Title: argS arginine--tRNA ligase in Vibrio parahaemolyticus [NZ_MQUE01000003.1_prot_WP_029803862.1_36]

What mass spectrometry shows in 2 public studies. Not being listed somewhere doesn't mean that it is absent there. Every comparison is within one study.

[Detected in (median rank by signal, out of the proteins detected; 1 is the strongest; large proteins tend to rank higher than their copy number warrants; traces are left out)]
cultured cells [#150 of 2200 (1 study)]
biofilm [#140 of 1600 (1 study)]

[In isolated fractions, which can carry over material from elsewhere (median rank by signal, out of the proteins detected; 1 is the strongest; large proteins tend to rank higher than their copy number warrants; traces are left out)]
cultured cells, culture medium [#300 of 1200 (1 study)]